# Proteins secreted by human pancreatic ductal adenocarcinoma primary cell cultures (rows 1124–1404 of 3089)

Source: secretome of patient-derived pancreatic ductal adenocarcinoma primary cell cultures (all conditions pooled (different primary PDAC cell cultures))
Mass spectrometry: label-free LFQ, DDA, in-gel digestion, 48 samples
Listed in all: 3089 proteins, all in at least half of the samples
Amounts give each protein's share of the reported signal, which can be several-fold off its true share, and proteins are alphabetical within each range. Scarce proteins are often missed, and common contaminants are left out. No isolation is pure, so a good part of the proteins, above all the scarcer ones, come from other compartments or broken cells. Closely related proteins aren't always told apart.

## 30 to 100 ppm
Gene	Protein id	Protein	Known location
AAMP	Q13685	Angio-associated migratory cell protein	cell membrane and cytoplasm
ABCE1	P61221	ATP-binding cassette sub-family E member 1	cytoplasm and mitochondrion
ACIN1	Q9UKV3	Apoptotic chromatin condensation inducer in the nucleus	nucleus and nucleoplasm
ADA	P00813	Adenosine deaminase	cell membrane and cell junction
ADIRF	Q15847	Adipogenesis regulatory factor	nucleus
ADPRS	Q9NX46	ADP-ribosylhydrolase ARH3	nucleus and cytoplasm
AGA	P20933	N(4)-(beta-N-acetylglucosaminyl)-L-asparaginase	lysosome
AIMP2	Q13155	Aminoacyl tRNA synthase complex-interacting multifunctional protein 2	cytoplasm and cytosol
AKR1C2	P52895	Aldo-keto reductase family 1 member C2	cytoplasm and cytosol
AKR7A2	O43488	Aflatoxin B1 aldehyde reductase member 2	mitochondrion and Golgi
ALDH2	P05091	Aldehyde dehydrogenase, mitochondrial	mitochondrion
ANGPTL4	Q9BY76	Angiopoietin-related protein 4	secreted and extracellular space
ANXA11	P50995	Annexin A11	cytoplasm and melanosome
ANXA3	P12429	Annexin A3	
ANXA4	P09525	Annexin A4	zymogen granule membrane
AP1B1	Q10567	AP-1 complex subunit beta-1	Golgi and cytoplasmic vesicle
AP3B1	O00203	AP-3 complex subunit beta-1	cytoplasmic vesicle and clathrin-coated vesicle membrane
APCS	P02743	Serum amyloid P-component	secreted
APIP	Q96GX9	Methylthioribulose-1-phosphate dehydratase	cytoplasm
ARF1/ARF3	P84077	ADP-ribosylation factor 1	Golgi and synapse
ARPC5L	Q9BPX5	Actin-related protein 2/3 complex subunit 5-like protein	cytoplasm and cytoskeleton
ARPP19	P56211	cAMP-regulated phosphoprotein 19	cytoplasm
ATP6V1C1	P21283	V-type proton ATPase subunit C 1	cytoplasmic vesicle and secretory vesicle
AXL	P30530	Tyrosine-protein kinase receptor UFO	cell membrane
B4GALT5/B4GALT6	O43286	Beta-1,4-galactosyltransferase 5	Golgi
BAG3	O95817	BAG family molecular chaperone regulator 3	nucleus and cytoplasm
BCAP31	P51572	B-cell receptor-associated protein 31	endoplasmic reticulum
BCAT2	O15382	Branched-chain-amino-acid aminotransferase, mitochondrial	mitochondrion
BTD	P43251	Biotinidase	secreted and extracellular space
BZW1	Q7L1Q6	eIF5-mimic protein 2	
C1R	P00736	Complement C1r subcomponent	secreted and cell surface
C1S	P09871	Complement C1s subcomponent	secreted and cell surface
CAB39	Q9Y376	Calcium-binding protein 39	cytoplasm
CBR3	O75828	Carbonyl reductase [NADPH] 3	cytoplasm
CCAR2	Q8N163	Cell cycle and apoptosis regulator protein 2	nucleus and cytoplasm
CCN3	P48745	CCN family member 3	secreted and cytoplasm
CD2AP	Q9Y5K6	CD2-associated protein	cytoplasm and cytoskeleton
CD46	P15529	Membrane cofactor protein	cytoplasmic vesicle and secretory vesicle
CD81	P60033	CD81 antigen	cell membrane and basolateral cell membrane
CDC5L	Q99459	Cell division cycle 5-like protein	nucleus and cytoplasm
CHD4	Q14839	Chromodomain-helicase-DNA-binding protein 4	nucleus and cytoplasm
CHMP5	Q9NZZ3	Charged multivesicular body protein 5	cytoplasm and cytosol
CIAPIN1	Q6FI81	Anamorsin	cytoplasm and nucleus
CLIP1	P30622	CAP-Gly domain-containing linker protein 1	cytoplasm and cytoskeleton
CMBL	Q96DG6	Carboxymethylenebutenolidase homolog	cytoplasm and cytosol
CNN2	Q99439	Calponin-2	
COA4	Q9NYJ1	Cytochrome c oxidase assembly factor 4 homolog, mitochondrial	mitochondrion
COL1A2	P08123	Collagen alpha-2(I) chain	secreted and extracellular space
COL4A2	P08572	Collagen alpha-2(IV) chain	secreted and extracellular space
COL5A2	P05997	Collagen alpha-2(V) chain	secreted and extracellular space
COPS5	Q92905	COP9 signalosome complex subunit 5	cytoplasm and cytosol
COPS6	Q7L5N1	COP9 signalosome complex subunit 6	nucleus and cytoplasm
COX5B	P10606	Cytochrome c oxidase subunit 5B, mitochondrial	mitochondrion
CPA4	Q9UI42	Carboxypeptidase A4	secreted
CPSF6	Q16630	Cleavage and polyadenylation specificity factor subunit 6	nucleus and nucleoplasm
CPSF7	Q8N684	Cleavage and polyadenylation specificity factor subunit 7	nucleus and cytoplasm
CRKL	P46109	Crk-like protein	
CSTF2	P33240	Cleavage stimulation factor subunit 2	nucleus
CTNNB1	P35222	Catenin beta-1	cytoplasm and nucleus
CTPS1	P17812	CTP synthase 1	cytoplasm and cytosol
CTSS	P25774	Cathepsin S	lysosome and secreted
CXCL5	P42830	C-X-C motif chemokine 5	secreted
CYB5R2	Q6BCY4	NADH-cytochrome b5 reductase 2	
DAP	P51397	Death-associated protein 1	
DCN	P07585	Decorin	secreted and extracellular space
DCTPP1	Q9H773	dCTP pyrophosphatase 1	mitochondrion and nucleus
DCUN1D1	Q96GG9	DCN1-like protein 1	nucleus and cytoplasm
DDAH2	O95865	Putative hydrolase DDAH2	cytoplasm and mitochondrion
DDR1	Q08345	Epithelial discoidin domain-containing receptor 1	cell membrane and secreted
DDX5	P17844	Probable ATP-dependent RNA helicase DDX5	nucleus and nucleolus
DDX6	P26196	Probable ATP-dependent RNA helicase DDX6	cytoplasm and p-body
DIAPH1	O60610	Protein diaphanous homolog 1	cell membrane and cell projection
DKC1	O60832	H/ACA ribonucleoprotein complex subunit DKC1	nucleus and nucleolus
DSG4	Q86SJ6	Desmoglein-4	cell membrane and cell junction
DSP	P15924	Desmoplakin	cell junction and desmosome
EFNA1	P20827	Ephrin-A1	cell membrane and secreted
EFTUD2	Q15029	116 kDa U5 small nuclear ribonucleoprotein component	nucleus
EIF3M	Q7L2H7	Eukaryotic translation initiation factor 3 subunit M	cytoplasm
EIF4A2	Q14240	Eukaryotic initiation factor 4A-II	
EIF4EBP1	Q13541	Eukaryotic translation initiation factor 4E-binding protein 1	cytoplasm and nucleus
ERAP1	Q9NZ08	Endoplasmic reticulum aminopeptidase 1	endoplasmic reticulum
FAU	P62861	Ubiquitin-like FUBI-ribosomal protein eS30 fusion protein	cytoplasm and nucleus
FBN1	P35555	Fibrillin-1	secreted and extracellular space
FHL1	Q13642	Four and a half LIM domains protein 1	cytoplasm and nucleus
FHL2	Q14192	Four and a half LIM domains protein 2	cytoplasm and nucleus
FKBP10	Q96AY3	Peptidyl-prolyl cis-trans isomerase FKBP10	endoplasmic reticulum
FLNC	Q14315	Filamin-C	cytoplasm and membrane
FURIN	P09958	Furin	Golgi and cell membrane
G3BP2	Q9UN86	Ras GTPase-activating protein-binding protein 2	cytoplasm and stress granule
GALM	Q96C23	Galactose mutarotase	cytoplasm
GBA1	P04062	Lysosomal acid glucosylceramidase	lysosome
GCNT3	O95395	Beta-1,3-galactosyl-O-glycosyl-glycoprotein beta-1,6-N-acetylglucosaminyltransferase 3	Golgi
GFPT1	Q06210	Glutamine--fructose-6-phosphate aminotransferase [isomerizing] 1	
GLRX	P35754	Glutaredoxin-1	cytoplasm
GMPR2	Q9P2T1	GMP reductase 2	
GOLGA4	Q13439	Golgin subfamily A member 4	cytoplasm and Golgi
GOLGB1	Q14789	Golgin subfamily B member 1	Golgi
GORASP2	Q9H8Y8	Golgi reassembly-stacking protein 2	Golgi and endoplasmic reticulum
GSTM1	P09488	Glutathione S-transferase Mu 1	cytoplasm
HDAC2	Q92769	Histone deacetylase 2	nucleus and cytoplasm
HDGFL2	Q7Z4V5	Hepatoma-derived growth factor-related protein 2	nucleus and cytoplasm
HMGN4	O00479	High mobility group nucleosome-binding domain-containing protein 4	nucleus
HNRNPM	P52272	Heterogeneous nuclear ribonucleoprotein M	nucleus and nucleolus
HPCAL1/HPCA	P37235	Hippocalcin-like protein 1	membrane
HSP90AB4P	Q58FF6	Putative heat shock protein HSP 90-beta 4	cytoplasm
HSPA4L	O95757	Heat shock 70 kDa protein 4L	cytoplasm and nucleus
IAH1	Q2TAA2	Isoamyl acetate-hydrolyzing esterase 1 homolog	
IGFBP3	P17936	Insulin-like growth factor-binding protein 3	secreted and nucleus
IL1RN	P18510	Interleukin-1 receptor antagonist protein	secreted and cytoplasm
ISOC1	Q96CN7	Isochorismatase domain-containing protein 1	
KATNAL2	Q8IYT4	Katanin p60 ATPase-containing subunit A-like 2	cytoplasm and cytoskeleton
KLC1	Q07866	Kinesin light chain 1	cell projection and growth cone
KLK11	Q9UBX7	Kallikrein-11	secreted and Golgi
KPNA2	P52292	Importin subunit alpha-1	cytoplasm and nucleus
KPNA3	O00505	Importin subunit alpha-4	cytoplasm and nucleus
KPNA4	O00629	Importin subunit alpha-3	cytoplasm and nucleus
LAMB2	P55268	Laminin subunit beta-2	secreted and extracellular space
LAMP2	P13473	Lysosome-associated membrane glycoprotein 2	lysosome and endosome membrane
LOX	P28300	Protein-lysine 6-oxidase	secreted and extracellular space
LOXL2	Q9Y4K0	Lysyl oxidase homolog 2	secreted and extracellular space
LRG1	P02750	Leucine-rich alpha-2-glycoprotein	secreted
LRP1	Q07954	Prolow-density lipoprotein receptor-related protein 1	cell membrane and membrane
LRP6	O75581	Low-density lipoprotein receptor-related protein 6	cell membrane and endoplasmic reticulum
LRPAP1	P30533	Alpha-2-macroglobulin receptor-associated protein	rough endoplasmic reticulum lumen and endoplasmic reticulum
LTBP1	Q14766	Latent-transforming growth factor beta-binding protein 1	secreted and extracellular space
MACROH2A1	O75367	Core histone macro-H2A.1	nucleus and chromosome
MAN2A1	Q16706	Alpha-mannosidase 2	Golgi
MAN2B2	Q9Y2E5	Epididymis-specific alpha-mannosidase	secreted
MCM4	P33991	DNA replication licensing factor MCM4	nucleus and chromosome
MRPL12	P52815	Large ribosomal subunit protein bL12m	mitochondrion
MUC5AC	P98088	Mucin-5AC	secreted
MYCBP	Q99417	c-Myc-binding protein	cytoplasm and nucleus
MYO18A	Q92614	Unconventional myosin-XVIIIa	Golgi and cytoplasm
NAA10	P41227	N-alpha-acetyltransferase 10	cytoplasm and nucleus
NAA15	Q9BXJ9	N-alpha-acetyltransferase 15, NatA auxiliary subunit	cytoplasm and nucleus
NAE1	Q13564	NEDD8-activating enzyme E1 regulatory subunit	cell membrane
NEO1	Q92859	Neogenin	cell membrane
NFXL1	Q6ZNB6	NF-X1-type zinc finger protein NFXL1	membrane
NOMO1/NOMO3/NOMO2	Q15155	BOS complex subunit NOMO1	endoplasmic reticulum
NPEPL1	Q8NDH3	Probable aminopeptidase NPEPL1	
NRCAM	Q92823	Neuronal cell adhesion molecule	cell membrane and cell projection
NUDCD2	Q8WVJ2	NudC domain-containing protein 2	chromosome and centromere
NUDT1	P36639	Oxidized purine nucleoside triphosphate hydrolase	cytoplasm and cytosol
NUDT21	O43809	Cleavage and polyadenylation specificity factor subunit 5	nucleus and cytoplasm
OXCT1	P55809	Succinyl-CoA:3-ketoacid coenzyme A transferase 1, mitochondrial	mitochondrion
P4HA1	P13674	Prolyl 4-hydroxylase subunit alpha-1	endoplasmic reticulum
PABPC4	Q13310	Polyadenylate-binding protein 4	cytoplasm
PCBD1	P61457	Pterin-4-alpha-carbinolamine dehydratase	cytoplasm and nucleus
PFDN6	O15212	Prefoldin subunit 6	
PFN2	P35080	Profilin-2	cytoplasm and cytoskeleton
PHF5A	Q7RTV0	PHD finger-like domain-containing protein 5A	nucleus
PHGDH	O43175	D-3-phosphoglycerate dehydrogenase	
PITHD1	Q9GZP4	PITH domain-containing protein 1	cytoplasm
PITPNB	P48739	Phosphatidylinositol transfer protein beta isoform	Golgi and endoplasmic reticulum
PLAU	P00749	Urokinase-type plasminogen activator	secreted
PLAUR	Q03405	Urokinase plasminogen activator surface receptor	cell membrane and cell projection
PPIE	Q9UNP9	Peptidyl-prolyl cis-trans isomerase E	nucleus
PPIL3	Q9H2H8	Peptidyl-prolyl cis-trans isomerase-like 3	
PPP1CA	P62136	Serine/threonine-protein phosphatase PP1-alpha catalytic subunit	cytoplasm and nucleus
PPP3CA	Q08209	Protein phosphatase 3 catalytic subunit alpha	cytoplasm and cell membrane
PPP3R1	P63098	Calcineurin subunit B type 1	cytoplasm and cytosol
PPP4R2	Q9NY27	Serine/threonine-protein phosphatase 4 regulatory subunit 2	cytoplasm and cytoskeleton
PRKAR2A	P13861	cAMP-dependent protein kinase type II-alpha regulatory subunit	cytoplasm and cell membrane
PRKDC	P78527	DNA-dependent protein kinase catalytic subunit	nucleus and nucleolus
PRPS1	P60891	Ribose-phosphate pyrophosphokinase 1	
PSIP1	O75475	PC4 and SFRS1-interacting protein	nucleus
PSMB9	P28065	Proteasome subunit beta type-9	cytoplasm and nucleus
PSMD12	O00232	26S proteasome non-ATPase regulatory subunit 12	
PSMD14	O00487	26S proteasome non-ATPase regulatory subunit 14	
PSMD5	Q16401	26S proteasome non-ATPase regulatory subunit 5	
PSMD8	P48556	26S proteasome non-ATPase regulatory subunit 8	
PSPH	P78330	Phosphoserine phosphatase	cytoplasm and cytosol
PTGFRN	Q9P2B2	Prostaglandin F2 receptor negative regulator	endoplasmic reticulum and Golgi
PTPN23	Q9H3S7	Tyrosine-protein phosphatase non-receptor type 23	nucleus and cytoplasm
RAB14	P61106	Ras-related protein Rab-14	recycling endosome and early endosome membrane
RAB2A	P61019	Ras-related protein Rab-2A	endoplasmic reticulum and melanosome
RAB6A	P20340	Ras-related protein Rab-6A	Golgi and cytoplasmic vesicle
RANBP3	Q9H6Z4	Ran-binding protein 3	cytoplasm and nucleus
RAP1B/RAP1BL	P61224	Ras-related protein Rap-1b	cell membrane and cytoplasm
RBM25	P49756	RNA-binding protein 25	nucleus and cytoplasm
RECQL	P46063	ATP-dependent DNA helicase Q1	nucleus
REXO2	Q9Y3B8	Oligoribonuclease, mitochondrial	mitochondrion and cytoplasm
ROCK1	Q13464	Rho-associated protein kinase 1	cytoplasm and cytoskeleton
RPL10	P27635	Large ribosomal subunit protein uL16	cytoplasm
RPL14	P50914	Large ribosomal subunit protein eL14	cytoplasm
RPL21	P46778	Large ribosomal subunit protein eL21	cytoplasm and cytosol
RPL27A	P46776	Large ribosomal subunit protein uL15	cytoplasm
RPL32	P62910	Large ribosomal subunit protein eL32	cytoplasm
RPRD1B	Q9NQG5	Regulation of nuclear pre-mRNA domain-containing protein 1B	nucleus
RPS27	P42677	Small ribosomal subunit protein eS27	cytoplasm and nucleus
RTN4	Q9NQC3	Reticulon-4	endoplasmic reticulum and cell membrane
S100A8	P05109	Protein S100-A8	secreted and cytoplasm
SARG	Q9BW04	Specifically androgen-regulated gene protein	cytoplasm
SARS1	P49591	Serine--tRNA ligase, cytoplasmic	cytoplasm and nucleus
SEC23B	Q15437	Protein transport protein Sec23B	cytoplasmic vesicle and copii-coated vesicle membrane
SEC24D	O94855	Protein transport protein Sec24D	cytoplasmic vesicle and copii-coated vesicle membrane
SECTM1	Q8WVN6	Secreted and transmembrane protein 1	cell membrane and secreted
SEMA3C	Q99985	Semaphorin-3C	secreted
SEPTIN8	Q92599	Septin-8	cytoplasm and cytoskeleton
SF1	Q15637	Splicing factor 1	nucleus
SF3B5	Q9BWJ5	Splicing factor 3B subunit 5	nucleus
SGTA	O43765	Small glutamine-rich tetratricopeptide repeat-containing protein alpha	cytoplasm and nucleus
SKIC8	Q9GZS3	Superkiller complex protein 8	nucleus and cytoplasm
SLC44A1	Q8WWI5	Choline transporter-like protein 1	cell membrane and mitochondrion
SMARCC2	Q8TAQ2	SWI/SNF complex subunit SMARCC2	nucleus
SMC2	O95347	Structural maintenance of chromosomes protein 2	nucleus and cytoplasm
SNRNP200	O75643	U5 small nuclear ribonucleoprotein 200 kDa helicase	nucleus
SNRPA	P09012	U1 small nuclear ribonucleoprotein A	nucleus
SNRPC	P09234	U1 small nuclear ribonucleoprotein C	nucleus
SNRPF	P62306	Small nuclear ribonucleoprotein F	cytoplasm and cytosol
SNRPG/SNRPGP15	P62308	Small nuclear ribonucleoprotein G	cytoplasm and cytosol
SNU13	P55769	NHP2-like protein 1	nucleus and nucleolus
SNX12	Q9UMY4	Sorting nexin-12	membrane
SNX2	O60749	Sorting nexin-2	early endosome membrane and cell projection
SNX6	Q9UNH7	Sorting nexin-6	early endosome and early endosome membrane
SQSTM1	Q13501	Sequestosome-1	cytoplasmic vesicle and autophagosome
SRRM2	Q9UQ35	Serine/arginine repetitive matrix protein 2	nucleus
SRRT	Q9BXP5	Serrate RNA effector molecule homolog	nucleus and nucleoplasm
STX7	O15400	Syntaxin-7	early endosome membrane
SUMO3	P55854	Small ubiquitin-related modifier 3	cytoplasm and nucleus
SYNE2	Q8WXH0	Nesprin-2	nucleus and sarcoplasmic reticulum membrane
TGOLN2	O43493	Trans-Golgi network integral membrane protein 2	cell membrane and Golgi
THUMPD1	Q9NXG2	THUMP domain-containing protein 1	
TIMM9	Q9Y5J7	Mitochondrial import inner membrane translocase subunit Tim9	mitochondrion
TIPRL	O75663	TIP41-like protein	cytoplasm
TJP1	Q07157	Tight junction protein 1	cell membrane and cell junction
TMA7	Q9Y2S6	Translation machinery-associated protein 7	
TNKS1BP1	Q9C0C2	182 kDa tankyrase-1-binding protein	nucleus and cytoplasm
TOP1	P11387	DNA topoisomerase 1	nucleus and nucleolus
TRIP10	Q15642	Cdc42-interacting protein 4	cytoplasm and cytoskeleton
TSNAX	Q99598	Translin-associated protein X	cytoplasm and perinuclear region
TTLL12	Q14166	Tubulin--tyrosine ligase-like protein 12	cytoplasm and midbody
TUBA4A	P68366	Tubulin alpha-4A chain	cytoplasm and cytoskeleton
TUBB3	Q13509	Tubulin beta-3 chain	cytoplasm and cytoskeleton
TUBB6	Q9BUF5	Tubulin beta-6 chain	cytoplasm and cytoskeleton
TXLNG	Q9NUQ3	Gamma-taxilin	nucleus and cytoplasm
UAP1	Q16222	UDP-N-acetylhexosamine pyrophosphorylase	cytoplasm and cytosol
UBE2D3/UBE2D2	P61077	Ubiquitin-conjugating enzyme E2 D3	cell membrane and endosome membrane
UBE2M	P61081	NEDD8-conjugating enzyme Ubc12	
UBR4	Q5T4S7	E3 ubiquitin-protein ligase UBR4	cytoplasm and cytoskeleton
USP7	Q93009	Ubiquitin carboxyl-terminal hydrolase 7	nucleus and cytoplasm
VARS1	P26640	Valine--tRNA ligase	
VEGFA	P15692	Vascular endothelial growth factor A, long form	cytoplasm and nucleus
WDR5	P61964	WD repeat-containing protein 5	nucleus
WDR77	Q9BQA1	Methylosome protein WDR77	nucleus and cytoplasm
ZNF185	O15231	Zinc finger protein 185	cytoplasm and cytoskeleton
ZNF207	O43670	BUB3-interacting and GLEBS motif-containing protein ZNF207	nucleus and chromosome
ZRANB2	O95218	Zinc finger Ran-binding domain-containing protein 2	nucleus

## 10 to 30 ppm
Gene	Accession	Protein name	Known location
AEBP1	Q8IUX7	Adipocyte enhancer-binding protein 1	secreted and cytoplasm
AP2M1	Q96CW1	AP-2 complex subunit mu	cell membrane and membrane
ATP1B1	P05026	Sodium/potassium-transporting ATPase subunit beta-1	cell membrane and apical cell membrane
CDH2	P19022	Cadherin-2	cell membrane and sarcolemma
CKAP5	Q14008	Cytoskeleton-associated protein 5	cytoplasm and cytoskeleton
CRABP2	P29373	Cellular retinoic acid-binding protein 2	cytoplasm and endoplasmic reticulum
EFNA5	P52803	Ephrin-A5	cell membrane and membrane
FLII	Q13045	Protein flightless-1 homolog	nucleus and cytoplasm
GPS1	Q13098	COP9 signalosome complex subunit 1	cytoplasm and nucleus
HLA-C	P10321	HLA class I histocompatibility antigen, C alpha chain	cell membrane and endoplasmic reticulum
HTATSF1	O43719	17S U2 SnRNP complex component HTATSF1	nucleus and chromosome
LAD1	O00515	Ladinin-1	secreted and extracellular space
LAMTOR3	Q9UHA4	Ragulator complex protein LAMTOR3	late endosome membrane
LSM7	Q9UK45	U6 snRNA-associated Sm-like protein LSm7	nucleus
LSM8	O95777	U6 snRNA-associated Sm-like protein LSm8	nucleus
MARCKSL1	P49006	MARCKS-related protein	cytoplasm and cytoskeleton
MCM2	P49736	DNA replication licensing factor MCM2	nucleus and chromosome
MFGE8	Q08431	Lactadherin	membrane and secreted
NPM3	O75607	Nucleoplasmin-3	nucleus and nucleolus
OAF	Q86UD1	Out at first protein homolog	
PDIA5	Q14554	Protein disulfide-isomerase A5	endoplasmic reticulum
PPME1	Q9Y570	Protein phosphatase methylesterase 1	
RABEP1	Q15276	Rab GTPase-binding effector protein 1	cytoplasm and early endosome
RAD23A	P54725	UV excision repair protein RAD23 homolog A	nucleus
RPL15	P61313	Large ribosomal subunit protein eL15	cytoplasm
RPL28	P46779	Large ribosomal subunit protein eL28	cytoplasm
RPL35	P42766	Large ribosomal subunit protein uL29	cytoplasm
SEC22B	O75396	Vesicle-trafficking protein SEC22b	endoplasmic reticulum and Golgi
STC1	P52823	Stanniocalcin-1	secreted
TCERG1	O14776	Transcription elongation regulator 1	nucleus
TCOF1	Q13428	Treacle protein	nucleus and nucleolus
TRIM29	Q14134	Tripartite motif-containing protein 29	cytoplasm and lysosome
XRN2	Q9H0D6	5'-3' exoribonuclease 2	nucleus and nucleolus